== LOC107897815 – oxoglutarate dehydrogenase (succinyl-transferring), Gossypium hirsutum ==

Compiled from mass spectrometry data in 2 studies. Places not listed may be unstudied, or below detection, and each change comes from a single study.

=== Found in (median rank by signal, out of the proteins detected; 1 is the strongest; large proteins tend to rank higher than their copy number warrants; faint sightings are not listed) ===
• pollen, binucleate microspore stage; rank 470 of 4500 (1 study)
• pollen; rank 370 of 810 (1 study)
• pollen, uninucleate microspore stage; rank 1000 of 4400 (1 study)
• pollen, tetrad stage; rank 1100 of 4400 (1 study)
• anther; rank 1700 of 3100 (1 study)
• leaf; rank 2000 of 3000 (1 study)